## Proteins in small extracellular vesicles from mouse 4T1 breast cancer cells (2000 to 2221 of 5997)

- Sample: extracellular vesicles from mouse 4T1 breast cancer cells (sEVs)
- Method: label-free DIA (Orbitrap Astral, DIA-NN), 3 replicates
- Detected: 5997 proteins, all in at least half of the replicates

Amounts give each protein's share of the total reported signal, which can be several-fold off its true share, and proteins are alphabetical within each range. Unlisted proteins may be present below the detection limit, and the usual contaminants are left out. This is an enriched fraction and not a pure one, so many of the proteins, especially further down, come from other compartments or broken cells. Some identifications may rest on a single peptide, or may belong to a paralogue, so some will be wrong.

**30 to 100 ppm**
gene_name	protein_name	usual_location
Acat2	Acetyl-CoA acetyltransferase, cytosolic	cytoplasm and cytosol
Actr1b	Beta-centractin	cytoplasm and cytoskeleton
Adgre5	Adhesion G protein-coupled receptor E5	cell membrane and secreted
Adrm1	Proteasomal ubiquitin receptor ADRM1	cytoplasm and nucleus
Aimp1	Aminoacyl tRNA synthase complex-interacting multifunctional protein 1	nucleus and cytoplasm
Aip	AH receptor-interacting protein	cytoplasm
Akr1b8	Aldose reductase-related protein 2	cytoplasm
Aldoc	Fructose-bisphosphate aldolase C	
Anapc2	Anaphase-promoting complex subunit 2	
Anxa8	Annexin A8	
Ap3d1	AP-3 complex subunit delta-1	cytoplasm and Golgi
Apeh	Acylamino-acid-releasing enzyme	cytoplasm
Api5	Apoptosis inhibitor 5	nucleus and cytoplasm
Araf	Serine/threonine-protein kinase A-Raf	
Arhgap27	Rho GTPase-activating protein 27	cytoplasm and membrane
Asap2	Arf-GAP with SH3 domain, ANK repeat and PH domain-containing protein 2	cytoplasm and Golgi
Atp6ap2	Renin receptor	endoplasmic reticulum and lysosome
Atp6v1g1	V-type proton ATPase subunit G 1	apical cell membrane
Atrn	Attractin	cell membrane
B4gat1	Beta-1,4-glucuronyltransferase 1	Golgi
Baiap2l1	BAR/IMD domain-containing adapter protein 2-like 1	cytoplasm and cytoskeleton
Bcap31	B-cell receptor-associated protein 31	endoplasmic reticulum
Btf3l4	Transcription factor BTF3 homolog 4	
Cand2	Cullin-associated NEDD8-dissociated protein 2	nucleus
Casp6	Caspase-6	cytoplasm and nucleus
Cdk17	Cyclin-dependent kinase 17	
Cnbp	CCHC-type zinc finger nucleic acid binding protein	nucleus and cytoplasm
Cndp2	Cytosolic non-specific dipeptidase	cytoplasm
Cnnm3	Metal transporter CNNM3	cell membrane
Coasy	Bifunctional coenzyme A synthase	cytoplasm and mitochondrion
Cops3	COP9 signalosome complex subunit 3	cytoplasm and nucleus
Cox5a	Cytochrome c oxidase subunit 5A, mitochondrial	mitochondrion
Cpsf2	Cleavage and polyadenylation specificity factor subunit 2	nucleus
Csde1	Cold shock domain-containing protein E1	cytoplasm and stress granule
Ctsw	Cathepsin W	endoplasmic reticulum
Cul4b	Cullin-4B	cytoplasm and nucleus
Cul5	Cullin-5	nucleus
Dazap1	DAZ-associated protein 1	cytoplasm and nucleus
Dbi	Acyl-CoA-binding protein	endoplasmic reticulum and Golgi
Ddx41	Probable ATP-dependent RNA helicase DDX41	nucleus and cytoplasm
Depdc5	GATOR1 complex protein DEPDC5	lysosome and cytoplasm
Dlat	Dihydrolipoyllysine-residue acetyltransferase component of pyruvate dehydrogenase complex, mitochondrial	mitochondrion
Dnajb1	DnaJ homolog subfamily B member 1	cytoplasm and nucleus
Dnajc8	DnaJ homolog subfamily C member 8	nucleus
Eif2b5	Translation initiation factor eIF2B subunit epsilon	cytoplasm and cytosol
Eif3g	Eukaryotic translation initiation factor 3 subunit G	cytoplasm and nucleus
Emg1	Ribosomal RNA small subunit methyltransferase NEP1	nucleus and nucleolus
Eps15l1	Epidermal growth factor receptor substrate 15-like 1	cell membrane and nucleus
Esyt1	Extended synaptotagmin-1	endoplasmic reticulum and cell membrane
Eva1c	Protein eva-1 homolog C	cell membrane
Exosc8	Exosome complex component RRP43	cytoplasm and nucleus
Exosc9	Exosome complex component RRP45	cytoplasm and nucleus
Fah	Fumarylacetoacetase	
Fam98b	Protein FAM98B	nucleus and cytoplasm
Fhl2	Four and a half LIM domains protein 2	cytoplasm and nucleus
Fhl3	Four and a half LIM domains protein 3	nucleus and cytoplasm
Fry	Protein furry homolog	cytoplasm and cytoskeleton
Fut8	Alpha-(1,6)-fucosyltransferase	Golgi
Gjc1	Gap junction gamma-1 protein	cell membrane and cell junction
Glb1	Beta-galactosidase	lysosome
Gmpr2	GMP reductase 2	
Gns	N-acetylglucosamine-6-sulfatase	lysosome
Gpr107	Protein GPR107	cell membrane and Golgi
Grk2	Beta-adrenergic receptor kinase 1	cytoplasm and cell membrane
Gstm5	Glutathione S-transferase Mu 5	cytoplasm
Gyg1	Glycogenin-1	cytoplasm and nucleus
H2ac4	Histone H2A type 1-B	nucleus and chromosome
Hcfc1	Host cell factor 1	nucleus and cytoplasm
Hdlbp	Vigilin	cytoplasm and nucleus
Hectd1	E3 ubiquitin-protein ligase HECTD1	
Hexb	Beta-hexosaminidase subunit beta	lysosome and cytoplasmic vesicle
Hk2	Hexokinase-2	mitochondrion and cytoplasm
Hmgb3	High mobility group protein B3	nucleus and chromosome
Hnrnpll	Heterogeneous nuclear ribonucleoprotein L-like	
Hs3st1	Heparan sulfate glucosamine 3-O-sulfotransferase 1	Golgi
Htt	Huntingtin	cytoplasm and nucleus
Idi1	Isopentenyl-diphosphate Delta-isomerase 1	peroxisome
Ifi204	Interferon-activable protein 204	nucleus and nucleolus
Igf2bp2	Insulin-like growth factor 2 mRNA-binding protein 2	nucleus and cytoplasm
Inpp1	Inositol polyphosphate 1-phosphatase	
IntS13	Integrator complex subunit 13	nucleus and cytoplasm
Josd1	Josephin-1	cell membrane and cytoplasm
Kif3a	Kinesin-like protein KIF3A	cytoplasm and cytoskeleton
Ktn1	Kinectin	endoplasmic reticulum
Lrrc1	Leucine-rich repeat-containing protein 1	cytoplasm and membrane
Lsm6	U6 snRNA-associated Sm-like protein LSm6	cytoplasm and nucleus
Man1a2	Mannosyl-oligosaccharide 1,2-alpha-mannosidase IB	Golgi
Map2k1	Dual specificity mitogen-activated protein kinase kinase 1	cytoplasm and cytoskeleton
Map2k3	Dual specificity mitogen-activated protein kinase kinase 3	
Mark3	MAP/microtubule affinity-regulating kinase 3	cell membrane and cell projection
Meak7	MTOR-associated protein MEAK7	membrane and cytoplasm
Med16	Mediator of RNA polymerase II transcription subunit 16	nucleus
Metap2	Methionine aminopeptidase 2	cytoplasm
Mgat2	Alpha-1,6-mannosyl-glycoprotein 2-beta-N-acetylglucosaminyltransferase	Golgi
Micall2	MICAL-like protein 2	cell membrane and cell junction
Mindy1	Ubiquitin carboxyl-terminal hydrolase MINDY-1	
Mindy3	Ubiquitin carboxyl-terminal hydrolase MINDY-3	nucleus
Mmp3	Stromelysin-1	secreted and extracellular space
Mpst	3-mercaptopyruvate sulfurtransferase	cytoplasm and mitochondrion
Mri1	Methylthioribose-1-phosphate isomerase	cytoplasm and nucleus
Myg1	MYG1 exonuclease	nucleus and nucleoplasm
Myo6	Unconventional myosin-VI	Golgi and nucleus
Ncapd2	Condensin complex subunit 1	nucleus and cytoplasm
Nf2	Merlin	cell membrane and cell projection
Nfkb2	Nuclear factor NF-kappa-B p100 subunit	nucleus and cytoplasm
Niban1	Protein Niban 1	cytoplasm and membrane
Nploc4	Nuclear protein localization protein 4 homolog	cytoplasm and cytosol
Nrdc	Nardilysin	mitochondrion and cell projection
Nrf1	Nuclear respiratory factor 1	nucleus
Nudt3	Diphosphoinositol polyphosphate phosphohydrolase 1	cytoplasm and nucleus
Nudt4	Diphosphoinositol polyphosphate phosphohydrolase 2	cytoplasm
Numb	Protein numb homolog	cell membrane and endosome membrane
Osbpl11	Oxysterol-binding protein-related protein 11	late endosome membrane and Golgi
Otulin	Ubiquitin thioesterase otulin	cytoplasm
Pak1ip1	p21-activated protein kinase-interacting protein 1	nucleus and nucleolus
Paox	Peroxisomal N(1)-acetyl-spermine/spermidine oxidase	peroxisome and cytoplasm
Parp1	Poly [ADP-ribose] polymerase 1	chromosome and nucleus
Pdgfa	Platelet-derived growth factor subunit A	secreted
Pds5b	Sister chromatid cohesion protein PDS5 homolog B	nucleus
Pfdn1	Prefoldin subunit 1	
Pfkm	ATP-dependent 6-phosphofructokinase, muscle type	cytoplasm and cell projection
Phactr4	Phosphatase and actin regulator 4	cytoplasm and cell projection
Phlda1	Pleckstrin homology-like domain family A member 1	cytoplasm and cytoplasmic vesicle
Phlda2	Pleckstrin homology-like domain family A member 2	cytoplasm and membrane
Pi4k2a	Phosphatidylinositol 4-kinase type 2-alpha	Golgi and membrane raft
Pin1	Peptidyl-prolyl cis-trans isomerase NIMA-interacting 1	nucleus and cytoplasm
Pip5k1c	Phosphatidylinositol 4-phosphate 5-kinase type-1 gamma	cell membrane and endomembrane system
Pkn1	Serine/threonine-protein kinase N1	cytoplasm and nucleus
Pla2g7	Platelet-activating factor acetylhydrolase	secreted and extracellular space
Plaa	Phospholipase A-2-activating protein	nucleus and cytoplasm
Plat	Tissue-type plasminogen activator	secreted and extracellular space
Plbd2	Putative phospholipase B-like 2	lysosome
Plin3	Perilipin-3	lipid droplet and endosome membrane
Plrg1	Pleiotropic regulator 1	nucleus
Pnkp	Bifunctional polynucleotide phosphatase/kinase	nucleus
Pnp	Purine nucleoside phosphorylase	cytoplasm
Pnpla2	Patatin-like phospholipase domain-containing protein 2	lipid droplet and cell membrane
Pomgnt2	Protein O-linked-mannose beta-1,4-N-acetylglucosaminyltransferase 2	endoplasmic reticulum
Ppme1	Protein phosphatase methylesterase 1	
Prdx4	Peroxiredoxin-4	cytoplasm and endoplasmic reticulum
Prnp	Major prion protein	cell membrane and Golgi
Prrc1	Protein PRRC1	Golgi and cytoplasm
Prss27	Serine protease 27	secreted
Psmd4	26S proteasome non-ATPase regulatory subunit 4	
Psmd9	26S proteasome non-ATPase regulatory subunit 9	
Psme3	Proteasome activator complex subunit 3	nucleus and cytoplasm
Psmg1	Proteasome assembly chaperone 1	cytoplasm and endoplasmic reticulum
Pwp2	Periodic tryptophan protein 2 homolog	nucleus and nucleolus
Q8C708	Transmembrane protein C16orf54 homolog	membrane
Qsox1	Sulfhydryl oxidase 1	Golgi and secreted
Rad50	DNA repair protein RAD50	nucleus and chromosome
Rhou	Rho-related GTP-binding protein RhoU	cell membrane and Golgi
Rictor	Rapamycin-insensitive companion of mTOR	cell membrane and endoplasmic reticulum
Rpf2	Ribosome production factor 2 homolog	nucleus and nucleolus
Rpp30	Ribonuclease P protein subunit p30	nucleus and nucleolus
Rrs1	Ribosome biogenesis regulatory protein homolog	nucleus and nucleolus
RTRAF	RNA transcription, translation and transport factor protein	nucleus and cytoplasm
S100a16	Protein S100-A16	nucleus and nucleolus
Sart3	Spliceosome associated factor 3, U4/U6 recycling protein	nucleus and nucleoplasm
Scfd1	Sec1 family domain-containing protein 1	cytoplasm and endoplasmic reticulum
Sdc2	Syndecan-2	membrane
Sec11a	Signal peptidase complex catalytic subunit SEC11A	endoplasmic reticulum
Sec22b	Vesicle-trafficking protein SEC22b	endoplasmic reticulum and Golgi
Sec23a	Protein transport protein Sec23A	cytoplasmic vesicle and copii-coated vesicle membrane
Sema4c	Semaphorin-4C	postsynaptic density membrane and cytoplasmic vesicle
Sf3a1	Splicing factor 3A subunit 1	nucleus
Sf3b6	Splicing factor 3B subunit 6	nucleus
Sfxn2	Sideroflexin-2	mitochondrion
Shoc2	Leucine-rich repeat protein SHOC-2	cytoplasm and nucleus
Skic3	Superkiller complex protein 3	cytoplasm and nucleus
Skic8	Superkiller complex protein 8	nucleus and cytoplasm
Skt	Sickle tail protein	cytoplasm and cytoskeleton
Slc11a2	Natural resistance-associated macrophage protein 2	Golgi and early endosome membrane
Slc30a9	Proton-coupled zinc antiporter SLC30A9, mitochondrial	mitochondrion and nucleus
Smc3	Structural maintenance of chromosomes protein 3	nucleus and chromosome
Smyd5	Protein-lysine N-trimethyltransferase SMYD5	cytoplasm
Snx27	Sorting nexin-27	early endosome membrane and cytoplasm
Sorl1	Sortilin-related receptor	Golgi and endosome membrane
Spcs1	Signal peptidase complex subunit 1	endoplasmic reticulum
Spns1	Protein spinster homolog 1	lysosome
Srp54	Signal recognition particle subunit SRP54	nucleus and cytoplasm
Srsf9	Serine/arginine-rich splicing factor 9	nucleus
Ssr4	Translocon-associated protein subunit delta	endoplasmic reticulum
Stambpl1	AMSH-like protease	
Steap1	STEAP1 protein	endosome membrane and cell membrane
Stk25	Serine/threonine-protein kinase 25	cytoplasm and Golgi
Stk38	Serine/threonine-protein kinase 38	nucleus and cytoplasm
Strn	Striatin	cytoplasm and membrane
Supv3l1	ATP-dependent RNA helicase SUPV3L1, mitochondrial	nucleus and mitochondrion
Syne1	Nesprin-1	nucleus and cytoplasm
Taldo1	Transaldolase	nucleus and cytoplasm
Tbcd	Tubulin-specific chaperone D	cell junction and tight junction
Tgfbi	Transforming growth factor-beta-induced protein ig-h3	secreted and extracellular space
Thop1	Thimet oligopeptidase	cytoplasm
Timp1	Metalloproteinase inhibitor 1	secreted
Tmem167a	Protein kish-A	Golgi
Tmem63b	Mechanosensitive cation channel TMEM63B	cell membrane and endoplasmic reticulum
Tnip1	TNFAIP3-interacting protein 1	cytoplasm and nucleus
Tpd52	Tumor protein D52	
Tpd52l2	Tumor protein D54	
Trmt112	Multifunctional methyltransferase subunit TRM112-like protein	nucleus and nucleoplasm
Trrap	Transformation/transcription domain-associated protein	nucleus
Tti2	TELO2-interacting protein 2	
Twf1	Twinfilin-1	cytoplasm and cytoskeleton
Tyk2	Non-receptor tyrosine-protein kinase TYK2	
Ubac1	Ubiquitin-associated domain-containing protein 1	cytoplasm
Upp1	Uridine phosphorylase 1	
Usp43	Ubiquitin carboxyl-terminal hydrolase 43	
Usp8	Ubiquitin carboxyl-terminal hydrolase 8	cytoplasm and nucleus
Utp18	U3 small nucleolar RNA-associated protein 18 homolog	nucleus and nucleolus
Utp4	U3 small nucleolar RNA-associated protein 4 homolog	nucleus and nucleolus
Vasp	Vasodilator-stimulated phosphoprotein	cytoplasm and cytoskeleton
Vsig10	V-set and immunoglobulin domain-containing protein 10	membrane
Washc5	WASH complex subunit 5	cytoplasm and cytosol
Wdr4	tRNA (guanine-N(7)-)-methyltransferase non-catalytic subunit WDR4	nucleus and chromosome
Wdr46	WD repeat-containing protein 46	nucleus and nucleolus
Wdr75	WD repeat-containing protein 75	nucleus and nucleolus
Wls	Protein wntless homolog	Golgi and cytoplasmic vesicle membrane
Xpo6	Exportin-6	nucleus and cytoplasm
Xrn2	5'-3' exoribonuclease 2	nucleus and nucleolus
Ybx3	Y-box-binding protein 3	cytoplasm and nucleus
Zdhhc8	Palmitoyltransferase ZDHHC8	Golgi and mitochondrion